Title: Out at first protein homolog (OAF), Equus caballus

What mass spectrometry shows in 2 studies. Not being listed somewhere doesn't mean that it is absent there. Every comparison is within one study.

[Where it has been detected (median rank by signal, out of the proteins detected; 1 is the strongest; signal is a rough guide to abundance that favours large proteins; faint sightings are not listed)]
synovial fluid [rank 310 of 670 (1 study)]
common digital extensor tendon [rank 1700 of 3800 (1 study)]
superficial digital flexor tendon [rank 1900 of 4600 (1 study)]